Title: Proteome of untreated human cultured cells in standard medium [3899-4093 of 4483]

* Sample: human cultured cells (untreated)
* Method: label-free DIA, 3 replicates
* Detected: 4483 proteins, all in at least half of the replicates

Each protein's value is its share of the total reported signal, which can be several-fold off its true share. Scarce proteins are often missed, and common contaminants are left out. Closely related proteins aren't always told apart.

3899. NOP56 (Nucleolar protein 56) [17 ppm]
3900. BRAP (BRCA1-associated protein) [17 ppm]
3901. MIA2 (Melanoma inhibitory activity protein 2) [17 ppm]
3902. RIPK1 (Receptor-interacting serine/threonine-protein kinase 1) [17 ppm]
3903. CCNH (Cyclin-H) [17 ppm]
3904. STRBP (Spermatid perinuclear RNA-binding protein) [17 ppm]
3905. ERVK3-1 (Endogenous retrovirus group K3 member 1) [17 ppm]
3906. RPUSD2 (Pseudouridylate synthase RPUSD2) [17 ppm]
3907. FAM83D (Protein FAM83D) [17 ppm]
3908. VMA12 (Vacuolar ATPase assembly protein VMA12) [17 ppm]
3909. NCAPH2 (Condensin-2 complex subunit H2) [17 ppm]
3910. STK39 (STE20/SPS1-related proline-alanine-rich protein kinase) [17 ppm]
3911. AS3MT (Arsenite methyltransferase) [17 ppm]
3912. KLRG2 (Killer cell lectin-like receptor subfamily G member 2) [17 ppm]
3913. SKP2 (S-phase kinase-associated protein 2) [17 ppm]
3914. IFT25 (Intraflagellar transport protein 25 homolog) [17 ppm]
3915. MED11 (Mediator of RNA polymerase II transcription subunit 11) [17 ppm]
3916. NDC1 (Nucleoporin NDC1) [17 ppm]
3917. ABHD5 (1-acylglycerol-3-phosphate O-acyltransferase ABHD5) [17 ppm]
3918. NUP98 (Nuclear pore complex protein Nup98-Nup96) [17 ppm]
3919. NAA30 (N-alpha-acetyltransferase 30) [17 ppm]
3920. SLC6A6 (Sodium- and chloride-dependent taurine transporter) [17 ppm]
3921. ENDOG (Endonuclease G, mitochondrial) [17 ppm]
3922. BORCS5 (BLOC-1-related complex subunit 5) [17 ppm]
3923. AURKB (Aurora kinase B) [16 ppm]
3924. TONSL (Tonsoku-like protein) [16 ppm]
3925. RBBP6 (E3 ubiquitin-protein ligase RBBP6) [16 ppm]
3926. VANGL1 (Vang-like protein 1) [16 ppm]
3927. STX3 (Syntaxin-3) [16 ppm]
3928. BLM (RecQ-like DNA helicase BLM) [16 ppm]
3929. SPG21 (Maspardin) [16 ppm]
3930. APAF1 (Apoptotic protease-activating factor 1) [16 ppm]
3931. DIDO1 (Death-inducer obliterator 1) [16 ppm]
3932. RARS2 (Probable arginine--tRNA ligase, mitochondrial) [16 ppm]
3933. ZFAND1 (AN1-type zinc finger protein 1) [16 ppm]
3934. KIAA1191 (Putative monooxygenase p33MONOX) [16 ppm]
3935. LRRC20 (Leucine-rich repeat-containing protein 20) [16 ppm]
3936. USP32 (Ubiquitin carboxyl-terminal hydrolase 32) [16 ppm]
3937. ARID3A (AT-rich interactive domain-containing protein 3A) [16 ppm]
3938. IFT46 (Intraflagellar transport protein 46 homolog) [16 ppm]
3939. SMARCB1 (SWI/SNF-related matrix-associated actin-dependent regulator of chromatin subfamily B member 1) [16 ppm]
3940. ACOT8 (Acyl-coenzyme A thioesterase 8) [16 ppm]
3941. SMG8 (Nonsense-mediated mRNA decay factor SMG8) [16 ppm]
3942. CHCHD5 (Coiled-coil-helix-coiled-coil-helix domain-containing protein 5) [16 ppm]
3943. EXO1 (Exonuclease 1) [16 ppm]
3944. INPPL1 (Phosphatidylinositol 3,4,5-trisphosphate 5-phosphatase 2) [16 ppm]
3945. CD9 (CD9 antigen) [16 ppm]
3946. ZHX2 (Zinc fingers and homeoboxes protein 2) [16 ppm]
3947. PROSER2 (Proline and serine-rich protein 2) [16 ppm]
3948. INTS14 (Integrator complex subunit 14) [16 ppm]
3949. SEL1L (Protein sel-1 homolog 1) [16 ppm]
3950. WDR75 (WD repeat-containing protein 75) [16 ppm]
3951. SMG1 (Serine/threonine-protein kinase SMG1) [16 ppm]
3952. FADS1 (Acyl-CoA (8-3)-desaturase) [16 ppm]
3953. ACY1 (Aminoacylase-1) [16 ppm]
3954. FARS2 (Phenylalanine--tRNA ligase, mitochondrial) [16 ppm]
3955. OXSM (3-oxoacyl-[acyl-carrier-protein] synthase, mitochondrial) [16 ppm]
3956. COG3 (Conserved oligomeric Golgi complex subunit 3) [16 ppm]
3957. BCR (Breakpoint cluster region protein) [16 ppm]
3958. MED24 (Mediator of RNA polymerase II transcription subunit 24) [16 ppm]
3959. CHCHD4 (Mitochondrial intermembrane space import and assembly protein 40) [16 ppm]
3960. DLG3 (Disks large homolog 3) [16 ppm]
3961. HSF1 (Heat shock factor protein 1) [16 ppm]
3962. CTTNBP2NL (CTTNBP2 N-terminal-like protein) [16 ppm]
3963. URGCP (Up-regulator of cell proliferation) [16 ppm]
3964. ATE1 (Arginyl-tRNA--protein transferase 1) [16 ppm]
3965. FAM91A1 (Protein FAM91A1) [16 ppm]
3966. POLR1G (DNA-directed RNA polymerase I subunit RPA34) [16 ppm]
3967. MED27 (Mediator of RNA polymerase II transcription subunit 27) [16 ppm]
3968. NFYC (Nuclear transcription factor Y subunit gamma) [16 ppm]
3969. HMGN1 (Non-histone chromosomal protein HMG-14) [16 ppm]
3970. JPH1 (Junctophilin-1) [16 ppm]
3971. GALE (UDP-glucose 4-epimerase) [16 ppm]
3972. HIF1AN (Hypoxia-inducible factor 1-alpha inhibitor) [16 ppm]
3973. HMGN3 (High mobility group nucleosome-binding domain-containing protein 3) [16 ppm]
3974. SMC6 (Structural maintenance of chromosomes protein 6) [16 ppm]
3975. SETMAR (Histone-lysine N-methyltransferase SETMAR) [16 ppm]
3976. RABGEF1 (Rab5 GDP/GTP exchange factor) [16 ppm]
3977. BMS1 (Ribosome biogenesis protein BMS1 homolog) [16 ppm]
3978. ZNF24 (Zinc finger protein 24) [16 ppm]
3979. ACAP2 (Arf-GAP with coiled-coil, ANK repeat and PH domain-containing protein 2) [16 ppm]
3980. HSCB (Iron-sulfur cluster co-chaperone protein HscB) [15 ppm]
3981. GTPBP6 (Putative GTP-binding protein 6) [15 ppm]
3982. VPS52 (Vacuolar protein sorting-associated protein 52 homolog) [15 ppm]
3983. TPX2 (Targeting protein for Xklp2) [15 ppm]
3984. FBRS (Fibrosin) [15 ppm]
3985. MED22 (Mediator of RNA polymerase II transcription subunit 22) [15 ppm]
3986. AKAP17A (A-kinase anchor protein 17A) [15 ppm]
3987. ABCC4 (ATP-binding cassette sub-family C member 4) [15 ppm]
3988. EIPR1 (EARP and GARP complex-interacting protein 1) [15 ppm]
3989. FHL3 (Four and a half LIM domains protein 3) [15 ppm]
3990. VPS11 (Vacuolar protein sorting-associated protein 11 homolog) [15 ppm]
3991. RABIF (Guanine nucleotide exchange factor MSS4) [15 ppm]
3992. AIDA (Axin interactor, dorsalization-associated protein) [15 ppm]
3993. PTPN13 (Tyrosine-protein phosphatase non-receptor type 13) [15 ppm]
3994. KIF13A (Kinesin-like protein KIF13A) [15 ppm]
3995. ANO6 (Anoctamin-6) [15 ppm]
3996. ANAPC4 (Anaphase-promoting complex subunit 4) [15 ppm]
3997. DSCC1 (Sister chromatid cohesion protein DCC1) [15 ppm]
3998. MMACHC (Cyanocobalamin reductase / alkylcobalamin dealkylase) [15 ppm]
3999. KLF16 (Krueppel-like factor 16) [15 ppm]
4000. UFSP2 (Ufm1-specific protease 2) [15 ppm]
4001. ANKRD52 (Serine/threonine-protein phosphatase 6 regulatory ankyrin repeat subunit C) [15 ppm]
4002. ZNF629 (Zinc finger protein 629) [15 ppm]
4003. TARS3 (Threonine--tRNA ligase 2, cytoplasmic) [15 ppm]
4004. B3GAT3 (Galactosylgalactosylxylosylprotein 3-beta-glucuronosyltransferase 3) [15 ppm]
4005. POLG (DNA polymerase subunit gamma-1) [15 ppm]
4006. DGCR8 (Microprocessor complex subunit DGCR8) [15 ppm]
4007. PSRC1 (Proline/serine-rich coiled-coil protein 1) [15 ppm]
4008. MED6 (Mediator of RNA polymerase II transcription subunit 6) [15 ppm]
4009. NXF1 (Nuclear RNA export factor 1) [15 ppm]
4010. TGOLN2 (Trans-Golgi network integral membrane protein 2) [15 ppm]
4011. SEPTIN10 (Septin-10) [15 ppm]
4012. CLGN (Calmegin) [15 ppm]
4013. MTRR (Methionine synthase reductase) [15 ppm]
4014. ATPAF2 (ATP synthase mitochondrial F1 complex assembly factor 2) [15 ppm]
4015. BCAP29 (B-cell receptor-associated protein 29) [15 ppm]
4016. CHURC1-FNTB (Protein farnesyltransferase subunit beta) [15 ppm]
4017. INTS12 (Integrator complex subunit 12) [15 ppm]
4018. NUSAP1 (Nucleolar and spindle-associated protein 1) [15 ppm]
4019. PURA (Transcriptional activator protein Pur-alpha) [15 ppm]
4020. MDP1 (Magnesium-dependent phosphatase 1) [15 ppm]
4021. AGO3 (Protein argonaute-3) [15 ppm]
4022. HDHD2 (Haloacid dehalogenase-like hydrolase domain-containing protein 2) [15 ppm]
4023. CARNMT1 (Carnosine N-methyltransferase) [15 ppm]
4024. PTBP3 (Polypyrimidine tract-binding protein 3) [15 ppm]
4025. ARRB1 (Beta-arrestin-1) [15 ppm]
4026. HAUS7 (HAUS augmin-like complex subunit 7) [14 ppm]
4027. PGS1 (CDP-diacylglycerol--glycerol-3-phosphate 3-phosphatidyltransferase, mitochondrial) [14 ppm]
4028. RADX (RPA-related protein RADX) [14 ppm]
4029. GAN (Gigaxonin) [14 ppm]
4030. OTULIN (Ubiquitin thioesterase otulin) [14 ppm]
4031. CASP6 (Caspase-6) [14 ppm]
4032. SKIC2 (Superkiller complex protein 2) [14 ppm]
4033. KDM3A (Lysine-specific demethylase 3A) [14 ppm]
4034. DIS3L2 (DIS3-like exonuclease 2) [14 ppm]
4035. PSTPIP2 (Proline-serine-threonine phosphatase-interacting protein 2) [14 ppm]
4036. MTHFR (Methylenetetrahydrofolate reductase (NADPH)) [14 ppm]
4037. RAB12 (Ras-related protein Rab-12) [14 ppm]
4038. COQ6 (Ubiquinone biosynthesis monooxygenase COQ6, mitochondrial) [14 ppm]
4039. L3HYPDH (Trans-3-hydroxy-L-proline dehydratase) [14 ppm]
4040. DDX56 (Probable ATP-dependent RNA helicase DDX56) [14 ppm]
4041. EIF4ENIF1 (Eukaryotic translation initiation factor 4E transporter) [14 ppm]
4042. INTS7 (Integrator complex subunit 7) [14 ppm]
4043. TTC5 (Tetratricopeptide repeat protein 5) [14 ppm]
4044. PPIP5K2 (Inositol hexakisphosphate and diphosphoinositol-pentakisphosphate kinase 2) [14 ppm]
4045. TAF6 (Transcription initiation factor TFIID subunit 6) [14 ppm]
4046. NAGLU (Alpha-N-acetylglucosaminidase) [14 ppm]
4047. PRKAB1 (5'-AMP-activated protein kinase subunit beta-1) [14 ppm]
4048. INTS5 (Integrator complex subunit 5) [14 ppm]
4049. ANO10 (Anoctamin-10) [14 ppm]
4050. ACBD6 (Acyl-CoA-binding domain-containing protein 6) [14 ppm]
4051. STK38 (Serine/threonine-protein kinase 38) [14 ppm]
4052. PARD3 (Partitioning defective 3 homolog) [14 ppm]
4053. UCKL1 (Uridine-cytidine kinase-like 1) [14 ppm]
4054. BASP1 (Brain acid soluble protein 1) [14 ppm]
4055. ZBTB11 (Zinc finger and BTB domain-containing protein 11) [14 ppm]
4056. PXK (PX domain-containing protein kinase-like protein) [14 ppm]
4057. YOD1 (Ubiquitin thioesterase OTU1) [14 ppm]
4058. TOP2A (DNA topoisomerase 2-alpha) [14 ppm]
4059. PEX1 (Peroxisomal ATPase PEX1) [14 ppm]
4060. MGAT1 (Alpha-1,3-mannosyl-glycoprotein 2-beta-N-acetylglucosaminyltransferase) [14 ppm]
4061. IGF1R (Insulin-like growth factor 1 receptor) [14 ppm]
4062. RAD54L2 (Helicase ARIP4) [14 ppm]
4063. HAUS8 (HAUS augmin-like complex subunit 8) [14 ppm]
4064. CDC40 (Pre-mRNA-processing factor 17) [14 ppm]
4065. THOC5 (THO complex subunit 5) [14 ppm]
4066. CYP20A1 (Cytochrome P450 20A1) [14 ppm]
4067. GALNT7 (N-acetylgalactosaminyltransferase 7) [13 ppm]
4068. THOC7 (THO complex subunit 7) [13 ppm]
4069. MIER1 (Mesoderm induction early response protein 1) [13 ppm]
4070. SCFD2 (Sec1 family domain-containing protein 2) [13 ppm]
4071. GOLGA4 (Golgin subfamily A member 4) [13 ppm]
4072. ANXA1 (Annexin A1) [13 ppm]
4073. WRAP53 (Telomerase Cajal body protein 1) [13 ppm]
4074. PGGT1B (Geranylgeranyl transferase type-1 subunit beta) [13 ppm]
4075. PEX11B (Peroxisomal membrane protein 11B) [13 ppm]
4076. BCL10 (B-cell lymphoma/leukemia 10) [13 ppm]
4077. RSBN1 (Lysine-specific demethylase 9) [13 ppm]
4078. SIRT2 (NAD-dependent protein deacetylase sirtuin-2) [13 ppm]
4079. SEPTIN3 (Neuronal-specific septin-3) [13 ppm]
4080. NHEJ1 (Non-homologous end-joining factor 1) [13 ppm]
4081. VPS35L (VPS35 endosomal protein-sorting factor-like) [13 ppm]
4082. EXOC6B (Exocyst complex component 6B) [13 ppm]
4083. KIF21A (Kinesin-like protein KIF21A) [13 ppm]
4084. ITGA2 (Integrin alpha-2) [13 ppm]
4085. KLHL9/KLHL13 (Kelch-like protein 9) [13 ppm]
4086. INF2 (Inverted formin-2) [13 ppm]
4087. KIFC1 (Kinesin-like protein KIFC1) [13 ppm]
4088. PI4KB (Phosphatidylinositol 4-kinase beta) [13 ppm]
4089. HIP1 (Huntingtin-interacting protein 1) [13 ppm]
4090. PDZD8 (PDZ domain-containing protein 8) [13 ppm]
4091. NUF2 (Kinetochore protein Nuf2) [13 ppm]
4092. CUX1 (Homeobox protein cut-like 1) [13 ppm]
4093. REL (Proto-oncogene c-Rel) [13 ppm]